== TG 16:0_18:0_19:0 ==

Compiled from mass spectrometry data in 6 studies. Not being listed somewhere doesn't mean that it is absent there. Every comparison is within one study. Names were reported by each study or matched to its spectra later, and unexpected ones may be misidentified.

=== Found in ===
  Angus cells (Canis lupus familiaris); 1 study
  C2 cells (Canis lupus familiaris); 1 study
  CMT27 cells (Canis lupus familiaris); 1 study
  subcutaneous adipose tissue (Homo sapiens); 1 study
  visceral adipose tissue (Homo sapiens); 1 study
  MIA PaCa-2 cells (Homo sapiens); 1 study
  PANC-1 cells (Homo sapiens); 1 study
  white adipose tissue (Homo sapiens); 1 study
  adrenal gland (Mus musculus); 1 study
  brown adipose tissue (Mus musculus); 1 study
  kidney (Mus musculus); 1 study
  blood plasma (Mus musculus); 1 study
  perigonadal white adipose tissue (Mus musculus); 1 study

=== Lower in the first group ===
  brown adipose tissue of 8-10 week old male C57BL/6J mice; Fads2 knockout vs wild type: 2.1× (n=3)